## Arabidopsis thaliana GSTF11 – Glutathione S-transferase F11 [Q96324]

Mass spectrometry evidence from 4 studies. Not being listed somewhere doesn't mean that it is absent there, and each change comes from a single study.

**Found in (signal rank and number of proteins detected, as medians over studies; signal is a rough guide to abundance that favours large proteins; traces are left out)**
seedling [no. 4000 of 6100 (1 study)]
whole plant [no. 5400 of 10000 (1 study)]

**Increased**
nitrogen starvation vs control with nitrogen [Arabidopsis thaliana Col-0 plants]: quantified only in nitrogen starvation (n=4)
nitrogen starvation vs control with nitrogen, in atg5 knockout [Arabidopsis thaliana plants]: 3.8× (n=4)
nitrogen starvation vs control with nitrogen, in atg7 knockout [Arabidopsis thaliana plants]: 2.1× (n=4)
nitrogen starvation vs control with nitrogen, in atg8 nine-gene mutant [Arabidopsis thaliana plants]: 2.4× (n=4)

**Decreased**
ciaf1-1 mutant vs wild type Col-0 [leaves of mature rosette of Arabidopsis thaliana]: 1.5× (n=2)